# LACTB2 – Endoribonuclease LACTB2 in Bos taurus

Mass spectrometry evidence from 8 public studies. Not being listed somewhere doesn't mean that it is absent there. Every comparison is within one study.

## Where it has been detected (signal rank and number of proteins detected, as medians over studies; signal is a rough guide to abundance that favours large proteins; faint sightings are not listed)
- kidney — #690 of 5200 (1 study)
- liver — #320 of 720 (1 study)
- sperm — #1000 of 2100 (2 studies, 850 to 1200)
- submandibular gland — #1800 of 3100 (1 study)
- arcuate nucleus — #2300 of 4300 (1 study)
- testis — #2900 of 4400 (1 study)
- myoblasts — #3100 of 4800 (1 study)